Title: Homo sapiens Calmodulin-regulated spectrin-associated protein 3 (CAMSAP3) (entries 1 to 184 of 369)

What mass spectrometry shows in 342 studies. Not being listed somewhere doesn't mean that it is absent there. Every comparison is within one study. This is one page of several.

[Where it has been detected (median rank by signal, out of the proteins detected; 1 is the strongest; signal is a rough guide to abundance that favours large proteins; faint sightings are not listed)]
- CA1 region of hippocampus | rank 660 of 5300 (1 study)
- D283 Med cells | rank 1000 of 9600 (1 study)
- middle temporal gyrus | rank 640 of 3200 (1 study)
- prefrontal cortex | rank 1100 of 8500 (1 study)
- sensorimotor cortex | rank 670 of 3200 (1 study)
- perirhinal cortex | rank 870 of 4900 (1 study)
- entorhinal cortex | rank 1100 of 4800 (1 study)
- hippocampus | rank 990 of 4200 (3 studies, 610 to 1500)
- NCI-H929 cells | rank 1500 of 8500 (1 study)
- GP2d cells | rank 1300 of 6200 (1 study)
- JJN-3 cells | rank 1600 of 8400 (1 study)
- premotor cortex | rank 1100 of 3700 (1 study)
- white matter | rank 1500 of 6900 (1 study)
- 1321N1 cells | rank 1900 of 11000 (1 study)
- LS180 cells | rank 2100 of 11000 (1 study)
- iPSC-derived midbrain progenitor cells | rank 1600 of 6700 (1 study)
- sputum | rank 1000 of 2600 (1 study)
- LNCaP AI cells | rank 1700 of 6700 (1 study)
- hippocampal graft (Homo sapiens with Mus musculus) | rank 1800 of 7600 (1 study)
- COR-L24 cells | rank 1900 of 8500 (1 study)
- iPSC-derived cortical neurons | rank 1500 of 4600 (1 study)
- SK-BR-3 cells | rank 1600 of 5700 (2 studies, 1200 to 2000)
- Hep3B2.1-7 cells | rank 1800 of 6600 (1 study)
- epidermis | rank 1200 of 2400 (2 studies, 700 to 1600)
- kidney tubules | rank 1600 of 5000 (1 study)
- intestine | rank 1200 of 2600 (1 study)
- organotypic epidermis | rank 2000 of 6700 (1 study)
- NCI-H1568 cells | rank 2100 of 7200 (1 study)
- brain organoids (Homo sapiens with Oropouche virus) | rank 1800 of 5200 (1 study)
- kidney tubulointerstitium | rank 2100 of 6800 (1 study)
- pancreatic neuroendocrine neoplasm | rank 2200 of 7000 (1 study)
- prostate cancer organoids | rank 2200 of 7100 (1 study)
- bronchial epithelial cells (Homo sapiens with Severe acute respiratory syndrome-related coronavirus) | rank 1900 of 5400 (1 study)
- midbrain organoids | rank 1300 of 2500 (1 study)
- LS1034 cells | rank 2400 of 7900 (1 study)
- MDA-MB-468 cells | rank 2100 of 6200 (4 studies, 1200 to 2400)
- A-498 cells | rank 2300 of 7400 (1 study)
- TT cells | rank 2400 of 8100 (1 study)
- intestinal epithelial cell monolayers | rank 2000 of 5500 (1 study)
- bronchial epithelial cells (Homo sapiens with Severe acute respiratory syndrome coronavirus 2) | rank 2000 of 5400 (1 study)
- hESC-derived organoids | rank 2300 of 7200 (1 study)
- temporal cortex | rank 1900 of 4800 (2 studies, 1700 to 2100)
- iPSC-derived neural cells | rank 2500 of 8300 (1 study)
- bronchial epithelial cells | rank 2100 of 5500 (1 study)
- skull | rank 2000 of 5100 (1 study)
- substantia nigra | rank 2000 of 5000 (2 studies, 1100 to 3000)
- urothelial cells (Homo sapiens with BK polyomavirus) | rank 2500 of 7500 (1 study)
- urothelial cells | rank 2500 of 7500 (1 study)
- cerebral cortex | rank 2200 of 5500 (5 studies, 1300 to 3300)
- KM12L4a cells | rank 2200 of 5600 (1 study)
- patient-derived tumoroids | rank 2400 of 6600 (1 study)
- Flp-In T-REx 293 cells | rank 2700 of 8300 (1 study)
- BT-474 cells | rank 2300 of 5800 (4 studies, 1100 to 4000)
- melanoma | rank 2600 of 7300 (1 study)
- KM12 cells | rank 2500 of 6700 (1 study)
- Huh7 cells (Homo sapiens with Severe acute respiratory syndrome coronavirus 2) | rank 2000 of 4200 (1 study)
- colon organoids | rank 2300 of 5400 (2 studies, 1500 to 3000)
- VL-17A cells | rank 2400 of 6100 (1 study)
- tumor | rank 2500 of 6200 (1 study)
- iPSC-derived neurons | rank 2700 of 6900 (3 studies, 2600 to 2700)
- KYSE-270 cells | rank 2900 of 8300 (1 study)
- frontal cortex | rank 2000 of 3700 (3 studies, 1200 to 2500)
- kidney cortex | rank 2500 of 6200 (1 study)
- iPSC-derived retinal pigment epithelium | rank 2800 of 7600 (1 study)
- iPSC-derived neuronal cells | rank 2900 of 7600 (1 study)
- NCI-H660 cells | rank 3200 of 9500 (1 study)
- LP-1 cells | rank 3000 of 8100 (1 study)
- brain | rank 2300 of 4900 (4 studies, 1700 to 2600)
- LS174T cells | rank 2600 of 6000 (1 study)
- prostate tumor orthograft (Homo sapiens with Mus musculus) | rank 1800 of 3000 (1 study)
- hepatic progenitor cells | rank 2000 of 3400 (1 study)
- iPSC-derived dopaminergic neurons | rank 3200 of 8800 (1 study)
- motor cortex | rank 1900 of 3000 (1 study)
- small airway | rank 1800 of 2600 (1 study)
- Caco-2 cells | rank 2500 of 5200 (5 studies, 680 to 3200)
- Ishikawa cells | rank 2900 of 6800 (1 study)
- SW480 and SW620 cells | rank 2100 of 3700 (1 study)
- induced pluripotent stem cells | rank 3100 of 7700 (12 studies, middle half 2800 to 3900)
- anterior lens capsule | rank 2600 of 5500 (1 study)
- medulloblastoma | rank 3200 of 8200 (1 study)
- vertebra | rank 2700 of 5700 (1 study)
- medulloblastoma tumor | rank 3200 of 8300 (1 study)
- enteroids | rank 2800 of 6300 (1 study)
- MCF-7 cells | rank 3000 of 7000 (16 studies, middle half 2600 to 3300)
- pluripotent stem cell-derived neurons | rank 2300 of 4100 (1 study)
- pancreas | rank 2900 of 6300 (2 studies, 2700 to 3000)
- induced neurons | rank 3000 of 7000 (4 studies, 1200 to 4800)
- HepG2 cells | rank 3000 of 7000 (16 studies, middle half 2400 to 3500)
- HT-29 cells | rank 3500 of 9100 (3 studies, 1600 to 3900)
- induced hepatocytes | rank 2800 of 5900 (1 study)
- embryonic stem cells | rank 3500 of 9000 (3 studies, 2700 to 3900)
- cerebellum | rank 2300 of 3800 (1 study)
- cardiac microtissue | rank 2100 of 3300 (1 study)
- PeTa cells | rank 2200 of 3700 (1 study)
- SW620 cells | rank 3100 of 6800 (3 studies, 2900 to 3800)
- RC-K8 cells | rank 3300 of 7800 (1 study)
- 22Rv1 cells | rank 2800 of 5600 (6 studies, 1500 to 4400)
- colon goblet cells | rank 3100 of 6800 (1 study)
- Caco-2 cells (Homo sapiens with Severe acute respiratory syndrome coronavirus 2) | rank 2700 of 5100 (4 studies, 2500 to 3200)
- hepatocytes | rank 2800 of 5200 (2 studies, 2600 to 2900)
- breast tumor | rank 2900 of 5700 (2 studies)
- AsPC-1 cells | rank 3200 of 6700 (1 study)
- endometrium | rank 2500 of 4000 (1 study)
- RKO cells | rank 3300 of 7000 (5 studies, 2800 to 3600)
- stem cell-derived islets | rank 2700 of 4700 (1 study)
- SW1463 cells | rank 3700 of 8600 (1 study)
- cerebral organoids | rank 3200 of 6500 (6 studies, 2900 to 4100)
- foreskin fibroblasts | rank 3800 of 9000 (1 study)
- lung | rank 3900 of 9800 (2 studies, 2900 to 5000)
- T47D cells | rank 3100 of 5700 (4 studies, 1200 to 3900)
- skin | rank 3000 of 5300 (2 studies, 2600 to 3300)
- esophagus | rank 3100 of 5900 (2 studies, 2200 to 4100)
- stratum corneum | rank 2400 of 3500 (1 study)
- transplanted colon organoids | rank 3400 of 6700 (1 study)
- MCF7 and T47D cells | rank 3500 of 7400 (1 study)
- H9 embryonic stem cells | rank 2800 of 4600 (1 study)
- OPM-2 cells | rank 3700 of 8100 (1 study)
- EBC-1 cells | rank 3500 of 7100 (1 study)
- HaCaT cells | rank 3800 of 8400 (3 studies, 3800 to 5200)
- VCaP cells | rank 3300 of 6300 (2 studies, 3000 to 3600)
- renal proximal tubular epithelial cells | rank 3600 of 7500 (1 study)
- occipital cortex | rank 2600 of 3800 (1 study)
- Panc 10.05 cells | rank 3100 of 5500 (1 study)
- NCI-H23 cells | rank 3100 of 5400 (2 studies, 400 to 5800)
- HEK293 cells | rank 3600 of 7100 (22 studies, middle half 2500 to 4200)
- WaGa cells (Homo sapiens with Merkel cell polyomavirus) | rank 2700 of 4200 (1 study)
- colorectal tumor | rank 3800 of 8000 (2 studies, 3700 to 3900)
- BT-20 cells | rank 3800 of 8100 (1 study)
- HEK293A cells | rank 2800 of 4400 (1 study)
- SKOV3-IP1 cells | rank 3400 of 6300 (1 study)
- Huh7 cells | rank 3900 of 8200 (5 studies, 2000 to 4900)
- jejunal enteroids | rank 3500 of 6700 (1 study)
- renal proximal tubular epithelial cells (Homo sapiens with BK polyomavirus) | rank 3700 of 7500 (1 study)
- PC-3 cells | rank 3700 of 7500 (3 studies, 3300 to 4300)
- liver | rank 3200 of 5400 (4 studies, 2700 to 4100)
- pancreatic islets | rank 3100 of 5200 (2 studies, 2100 to 4100)
- skin organoid epidermis | rank 3700 of 7100 (1 study)
- Calu-3 cells (Homo sapiens with Severe acute respiratory syndrome coronavirus 2) | rank 3800 of 7400 (3 studies, 3500 to 4600)
- HEK293 Flp-In cells | rank 4000 of 8400 (1 study)
- liver spheroids | rank 3400 of 5900 (1 study)
- colorectal adenoma | rank 3200 of 5200 (2 studies, 2900 to 3400)
- KM12C cells | rank 3600 of 6800 (1 study)
- SW480 cells | rank 3800 of 7400 (6 studies, 2700 to 5200)
- DLD-1 cells | rank 3900 of 7800 (4 studies, 3100 to 4900)
- gastric cancer cell lines | rank 3900 of 7500 (1 study)
- mammary xenograft tumor (Homo sapiens with Mus musculus) | rank 4000 of 8100 (1 study)
- HEK293T cells | rank 3800 of 7100 (18 studies, middle half 2900 to 4300)
- SH-SY5Y cells | rank 4000 of 8100 (6 studies, 1800 to 5500)
- retinal pigment epithelium | rank 3800 of 7100 (1 study)
- iPSC-derived cardiomyocytes | rank 4800 of 11000 (1 study)
- MCF10A cells | rank 3800 of 6800 (4 studies, 2000 to 4500)
- LNCaP cells | rank 3700 of 6500 (4 studies, 2700 to 4700)
- THP-1 cells | rank 3100 of 4400 (1 study)
- cortical organoids | rank 3300 of 4900 (3 studies, 890 to 3400)
- NB1 cells | rank 4300 of 8300 (2 studies, 4000 to 4600)
- MDA-MB-231-LM2 cells | rank 3500 of 5600 (1 study)
- colorectal cancer organoids | rank 3700 of 6300 (2 studies, 3400 to 4000)
- OECM-1 cells | rank 3800 of 6700 (1 study)
- Calu-3 cells | rank 4100 of 7400 (2 studies, 3600 to 4500)
- SNU-423 cells | rank 3800 of 6600 (1 study)
- lymphoma cell lines | rank 4500 of 9100 (1 study)
- KM12SM cells | rank 3900 of 6700 (1 study)
- jejunal enterocytes | rank 3700 of 6200 (1 study)
- neurons | rank 3700 of 5800 (1 study)
- intestinal organoid monolayers (Homo sapiens with microbial community) | rank 3800 of 6300 (1 study)
- HPAC cells | rank 3800 of 6100 (1 study)
- HaCaT cells (Homo sapiens with Human alphaherpesvirus 1) | rank 3700 of 5800 (1 study)
- double-positive cells | rank 3700 of 5800 (1 study)
- HCT116 cells | rank 4000 of 6700 (11 studies, middle half 3600 to 4600)
- exocrine pancreas | rank 4000 of 6700 (1 study)
- H441 cells | rank 4300 of 7700 (2 studies, 3900 to 4700)
- KBM-7 cells | rank 4200 of 7500 (1 study)
- cultured cancer cells | rank 4500 of 8300 (1 study)
- iPSC-derived midbrain dopaminergic neurons | rank 4000 of 6800 (2 studies, 4000 to 4100)
- OCI-Ly1 cells | rank 4400 of 7900 (1 study)
- jejunal mucosa | rank 4000 of 6400 (1 study)
- embryoid bodies | rank 4200 of 7200 (1 study)
- granulosa cells | rank 3800 of 5700 (1 study)
- HEK293T cells (Homo sapiens with Severe acute respiratory syndrome coronavirus 2) | rank 3600 of 5200 (1 study)
- HCCLM3 cells | rank 3900 of 5800 (1 study)
- SK-MEL-28 cells | rank 5300 of 11000 (1 study)
- Flp-In 293 cells | rank 4400 of 7700 (1 study)
- SUM159PT cells | rank 3800 of 5600 (1 study)
- QBI-293 cells | rank 4300 of 7000 (1 study)